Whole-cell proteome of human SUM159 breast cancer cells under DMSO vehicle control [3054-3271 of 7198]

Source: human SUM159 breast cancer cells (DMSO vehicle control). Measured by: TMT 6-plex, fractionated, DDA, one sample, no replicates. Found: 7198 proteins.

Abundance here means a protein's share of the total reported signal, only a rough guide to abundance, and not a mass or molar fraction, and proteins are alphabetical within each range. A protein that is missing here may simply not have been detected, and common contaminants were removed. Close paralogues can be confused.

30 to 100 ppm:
- AAK1 – AP2-associated protein kinase 1
- AARS2 – Alanine--tRNA ligase, mitochondrial
- ACAA1 – 3-ketoacyl-CoA thiolase, peroxisomal
- ADAM9 – Disintegrin and metalloproteinase domain-containing protein 9
- AFAP1 – Actin filament-associated protein 1
- AGO2 – Protein argonaute-2
- ANKMY2 – Ankyrin repeat and MYND domain-containing protein 2
- APAF1 – Apoptotic protease-activating factor 1
- APP – Amyloid-beta precursor protein
- APTX – Aprataxin
- ARF5 – ADP-ribosylation factor 5
- ARF6 – ADP-ribosylation factor 6
- ARFGEF1 – Brefeldin A-inhibited guanine nucleotide-exchange protein 1
- ARHGDIB – Rho GDP-dissociation inhibitor 2
- ARHGEF28 – Rho guanine nucleotide exchange factor 28
- ARMT1 – Damage-control phosphatase ARMT1
- ASL – Argininosuccinate lyase
- ATP2C1 – Calcium-transporting ATPase type 2C member 1
- ATP6AP2 – Renin receptor
- BARD1 – BRCA1-associated RING domain protein 1
- BAX – Apoptosis regulator BAX
- BCAR3 – Breast cancer anti-estrogen resistance protein 3
- BID – BH3-interacting domain death agonist
- BLMH – Bleomycin hydrolase
- BMP2K – BMP-2-inducible protein kinase
- C11orf98 – Uncharacterized protein C11orf98
- C1orf174 – UPF0688 protein C1orf174
- CADM1 – Cell adhesion molecule 1
- CAPN7 – Calpain-7
- CBFB – Core-binding factor subunit beta
- CBL – E3 ubiquitin-protein ligase CBL
- CCDC43 – Coiled-coil domain-containing protein 43
- CCT6B – T-complex protein 1 subunit zeta-2
- CDC23 – Cell division cycle protein 23 homolog
- CDC6 – Cell division control protein 6 homolog
- CDCA8 – Borealin
- CDK6 – Cyclin-dependent kinase 6
- CEP131 – Centrosomal protein of 131 kDa
- CEP350 – Centrosome-associated protein 350
- CHMP1A – Charged multivesicular body protein 1a
- CHMP3 – Charged multivesicular body protein 3
- CISD2 – CDGSH iron-sulfur domain-containing protein 2
- COIL – Coilin
- CSRP2 – Cysteine and glycine-rich protein 2
- CSTB – Cystatin-B
- CTDP1 – RNA polymerase II subunit A C-terminal domain phosphatase
- CTDSPL2 – CTD small phosphatase-like protein 2
- DBR1 – Lariat debranching enzyme
- DCK – Deoxycytidine kinase
- DCP1A – mRNA-decapping enzyme 1A
- DCUN1D1 – DCN1-like protein 1
- DDAH1 – N(G),N(G)-dimethylarginine dimethylaminohydrolase 1
- DDX28 – Probable ATP-dependent RNA helicase DDX28
- DERA – Deoxyribose-phosphate aldolase
- DNAJB14 – DnaJ homolog subfamily B member 14
- DNAJC19 – Mitochondrial import inner membrane translocase subunit TIM14
- DNAJC5 – DnaJ homolog subfamily C member 5
- DOCK1 – Dedicator of cytokinesis protein 1
- DOCK11 – Dedicator of cytokinesis protein 11
- DOP1B – Protein DOP1B
- DPH5 – Diphthine methyl ester synthase
- EMC3 – ER membrane protein complex subunit 3
- EP300 – Histone acetyltransferase p300
- ERGIC3 – Endoplasmic reticulum-Golgi intermediate compartment protein 3
- ETNK1 – Ethanolamine kinase 1
- EXOC6B – Exocyst complex component 6B
- EXOSC3 – Exosome complex component RRP40
- FAM114A1 – Protein NOXP20
- FAS – Tumor necrosis factor receptor superfamily member 6
- FBXO30 – F-box only protein 30
- GALK1 – Galactokinase
- GBP2 – Guanylate-binding protein 2
- GLA – Alpha-galactosidase A
- GLMN – Glomulin
- GNS – N-acetylglucosamine-6-sulfatase
- GPAT4 – Glycerol-3-phosphate acyltransferase 4
- GPATCH11 – G patch domain-containing protein 11
- GPD2 – Glycerol-3-phosphate dehydrogenase, mitochondrial
- GPX4 – Glutathione peroxidase
- H2AX – Histone H2AX
- HAUS6 – HAUS augmin-like complex subunit 6
- HEXIM1 – Protein HEXIM1
- HMGN4 – High mobility group nucleosome-binding domain-containing protein 4
- IMP3 – U3 small nucleolar ribonucleoprotein protein IMP3
- ISCU – Iron-sulfur cluster assembly enzyme ISCU
- KIAA1217 – Sickle tail protein homolog
- KIF14 – Kinesin-like protein KIF14
- KIF3B – Kinesin-like protein KIF3B
- KYAT3 – Kynurenine--oxoglutarate transaminase 3
- LRWD1 – Leucine-rich repeat and WD repeat-containing protein 1
- MAGI3 – Membrane-associated guanylate kinase, WW and PDZ domain-containing protein 3
- MAP2K4 – Dual specificity mitogen-activated protein kinase kinase 4
- MAP3K20 – Mitogen-activated protein kinase kinase kinase 20
- MAP3K7 – Mitogen-activated protein kinase kinase kinase 7
- MBD3 – Methyl-CpG-binding domain protein 3
- MCUR1 – Mitochondrial calcium uniporter regulator 1
- METTL5 – Methyltransferase-like protein 5
- MICU1 – Calcium uptake protein 1, mitochondrial
- MMTAG2 – Multiple myeloma tumor-associated protein 2
- MOCOS – Molybdenum cofactor sulfurase
- MRPL20 – Large ribosomal subunit protein bL20m
- MRPL40 – Large ribosomal subunit protein mL40
- MRPL53 – Large ribosomal subunit protein mL53
- MRPL58 – Large ribosomal subunit protein mL62
- MRPS11 – Small ribosomal subunit protein uS11m
- MRPS17 – HCG1984214, isoform CRA_a
- MRPS2 – Small ribosomal subunit protein uS2m
- MRPS23 – Small ribosomal subunit protein mS23
- MRPS25 – Small ribosomal subunit protein mS25
- MTSS2 – Protein MTSS 2
- MYL6B – Myosin light chain 6B
- NABP2 – SOSS complex subunit B1
- NCAPD3 – Condensin-2 complex subunit D3
- NDE1 – Nuclear distribution protein nudE homolog 1
- NDUFA6 – NADH dehydrogenase [ubiquinone] 1 alpha subcomplex subunit 6
- NDUFA7 – NADH dehydrogenase [ubiquinone] 1 alpha subcomplex subunit 7
- NDUFB11 – NADH dehydrogenase [ubiquinone] 1 beta subcomplex subunit 11, mitochondrial
- NDUFC2 – NADH dehydrogenase [ubiquinone] 1 subunit C2
- NDUFS8 – NADH dehydrogenase [ubiquinone] iron-sulfur protein 8, mitochondrial
- NFXL1 – NF-X1-type zinc finger protein NFXL1
- NGLY1 – Peptide-N(4)-(N-acetyl-beta-glucosaminyl)asparagine amidase
- NHERF2 – Na(+)/H(+) exchange regulatory cofactor NHE-RF2
- NPM3 – Nucleoplasmin-3
- OSBPL1A – Oxysterol-binding protein-related protein 1
- OSBPL5 – Oxysterol-binding protein-related protein 5
- OSGEP – tRNA N6-adenosine threonylcarbamoyltransferase
- P3H2 – Prolyl 3-hydroxylase 2
- PAFAH1B2 – Platelet-activating factor acetylhydrolase IB subunit alpha2
- PAGE2B – Putative G antigen family E member 3
- PARD3 – Partitioning defective 3 homolog
- PARVA – Alpha-parvin
- PBDC1 – Protein PBDC1
- PEX5 – Peroxisomal targeting signal 1 receptor
- PHC2 – Polyhomeotic-like protein 2
- PHLDB1 – Pleckstrin homology-like domain family B member 1
- POGLUT2 – Protein O-glucosyltransferase 2
- POLD2 – DNA polymerase delta subunit 2
- POLR1D – DNA-directed RNA polymerases I and III subunit RPAC2
- POLR1F – DNA-directed RNA polymerase I subunit RPA43
- POLR2H – DNA-directed RNA polymerases I, II, and III subunit RPABC3
- PPHLN1 – Periphilin-1
- PPIG – Peptidyl-prolyl cis-trans isomerase G
- PPM1F – Protein phosphatase 1F
- PPP1CC – Serine/threonine-protein phosphatase PP1-gamma catalytic subunit
- PPP1R21 – Protein phosphatase 1 regulatory subunit 21
- PRAF2 – PRA1 family protein 2
- PRPF18 – Pre-mRNA-splicing factor 18
- PRR12 – Proline-rich protein 12
- PSMB8 – Proteasome subunit beta type-8
- PSMF1 – Proteasome inhibitor PI31 subunit
- PTK2B – Protein-tyrosine kinase 2-beta
- PTRH2 – Peptidyl-tRNA hydrolase 2, mitochondrial
- PTTG1 – Securin
- PYM1 – Partner of Y14 and mago
- QPCTL – Glutaminyl-peptide cyclotransferase-like protein
- RAB5B – Ras-related protein Rab-5B
- RALGAPA1 – Ral GTPase-activating protein subunit alpha-1
- RAP2B – Ras-related protein Rap-2b
- RBM3 – RNA-binding protein 3
- RCL1 – RNA 3'-terminal phosphate cyclase-like protein
- RDH13 – Retinol dehydrogenase 13
- RDH14 – Retinol dehydrogenase 14
- RNF114 – E3 ubiquitin-protein ligase RNF114
- RNF25 – E3 ubiquitin-protein ligase RNF25
- RP2 – Protein XRP2
- RPL36AL – Ribosomal protein eL42-like
- RPRD1A – Regulation of nuclear pre-mRNA domain-containing protein 1A
- RSBN1L – Lysine-specific demethylase RSBN1L
- RTCA – RNA 3'-terminal phosphate cyclase
- RTN3 – Reticulon-3
- S100A16 – Protein S100-A16
- SBF1 – Myotubularin-related protein 5
- SCYL2 – SCY1-like protein 2
- SDE2 – Splicing regulator SDE2
- SDHAF2 – Succinate dehydrogenase assembly factor 2, mitochondrial
- SH3GLB2 – Endophilin-B2
- SHC1 – SHC-transforming protein 1
- SIPA1L3 – Signal-induced proliferation-associated 1-like protein 3
- SIRPA – Tyrosine-protein phosphatase non-receptor type substrate 1
- SLC12A2 – Solute carrier family 12 member 2
- SLC16A3 – Monocarboxylate transporter 4
- SLFN11 – Schlafen family member 11
- SMAD4 – Mothers against decapentaplegic homolog 4
- SNRPC – U1 small nuclear ribonucleoprotein C
- SNX17 – Sorting nexin-17
- SPCS3 – Signal peptidase complex subunit 3
- SPDL1 – Protein Spindly
- SRBD1 – S1 RNA-binding domain-containing protein 1
- SRGAP1 – SLIT-ROBO Rho GTPase-activating protein 1
- SRGAP2 – SLIT-ROBO Rho GTPase-activating protein 2
- SRPK2 – SRSF protein kinase 2
- SRSF5 – Serine/arginine-rich splicing factor 5
- STAMBP – STAM-binding protein
- STX7 – Syntaxin-7
- TBCC – Tubulin-specific chaperone C
- TBL2 – Transducin beta-like protein 2
- TEX2 – Testis-expressed protein 2
- THOC7 – THO complex subunit 7
- TIMM8A – Mitochondrial import inner membrane translocase subunit Tim8 A
- TMA16 – Translation machinery-associated protein 16
- TPP1 – Tripeptidyl-peptidase 1
- TSC22D4 – TSC22 domain family protein 4
- TST – Thiosulfate sulfurtransferase
- TUBGCP3 – Gamma-tubulin complex component 3
- TWNK – Twinkle mtDNA helicase
- UBE2V2 – Ubiquitin-conjugating enzyme E2 variant 2
- UBE4B – Ubiquitin conjugation factor E4 B
- UFC1 – Ubiquitin-fold modifier-conjugating enzyme 1
- UQCC2 – Ubiquinol-cytochrome c reductase complex assembly factor 2
- UROD – Uroporphyrinogen decarboxylase
- USP34 – Ubiquitin carboxyl-terminal hydrolase 34
- VPS53 – Vacuolar protein sorting-associated protein 53 homolog
- WAC – WW domain-containing adapter protein with coiled-coil
- WASH2P – WAS protein family homolog 2
- YAP1 – Transcriptional coactivator YAP1
- YY1 – Transcriptional repressor protein YY1
- ZFAND5 – AN1-type zinc finger protein 5
- ZNF318 – Zinc finger protein 318